**Effect of LPS plus IFN-gamma on metabolites of wild-type mouse bone marrow-derived macrophages**

Wild-type mouse bone marrow-derived macrophages were treated for 18 hours with LPS and IFN-gamma or with vehicle. The combination drives classical (M1) pro-inflammatory activation, which rewires metabolism towards glycolysis and away from complete mitochondrial oxidation. Metabolites were profiled by GC-TOF mass spectrometry.

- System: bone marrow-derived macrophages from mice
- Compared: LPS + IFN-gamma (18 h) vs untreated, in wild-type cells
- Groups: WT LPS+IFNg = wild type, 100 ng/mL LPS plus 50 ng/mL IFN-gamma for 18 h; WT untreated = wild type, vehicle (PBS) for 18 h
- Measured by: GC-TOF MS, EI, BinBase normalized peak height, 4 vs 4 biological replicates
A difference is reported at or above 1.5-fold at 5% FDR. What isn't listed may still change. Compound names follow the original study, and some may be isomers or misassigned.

Of 183 compounds compared, 26 were higher and 15 lower in “WT LPS+IFNg” than in “WT untreated”.

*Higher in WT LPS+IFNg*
compound,fold,replicates agreeing
Citric acid,25×,4/4
Hypoxanthine,7.1×,4/4
Cystine,6.3×,4/4
Hexose 6-phosphate,5.5×,4/4
Histidine,4.1×,4/4
Inosine,4×,4/4
Putrescine,4×,4/4
Aconitic acid,3.7×,4/4
Ribitol,3.5×,4/4
Nicotinamide,3.2×,4/4
Glutamine,3.1×,4/4
Cysteine,3×,4/4
Threonine,2.7×,4/4
"2,5-Dihydroxypyrazine",2.6×,4/4
Lysine,2.6×,4/4
Adenine,2.4×,4/4
Asparagine,2.4×,4/4
Serine,2.3×,4/4
Glycine,2×,4/4
Proline,1.9×,4/4
Ribose,1.9×,4/4
Palmitoleic acid,1.8×,4/4
Glycerol 2-phosphate,1.8×,4/4
Alanine,1.6×,4/4
Heptadecanoic acid,1.6×,4/4
Xanthine,1.5×,4/4

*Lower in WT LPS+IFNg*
molecule,fold,replicates agreeing
Pyrophosphate,5.1×,4/4
CMP,4.5×,4/4
Glycyl-Tyrosine,3.3×,4/4
Sphingosine,2.8×,4/4
Parabanic acid,2.5×,4/4
Oxalic acid,2.4×,4/4
Pyruvic acid,2.4×,4/4
Aspartic acid,2.3×,4/4
Uric acid,2×,4/4
Ethanolamine,1.7×,4/4
Glycolic acid,1.7×,4/4
Fumaric acid,1.6×,4/4
Glucose 1-phosphate,1.6×,4/4
Uracil,1.6×,4/4
TMP,1.5×,4/4

Citrate rises about 25-fold and aconitic acid about 4-fold, the accumulation expected when isocitrate dehydrogenase activity drops in M1 macrophages. The purine breakdown products hypoxanthine and inosine increase, along with hexose 6-phosphate and several amino acids, while pyruvate and aspartate fall.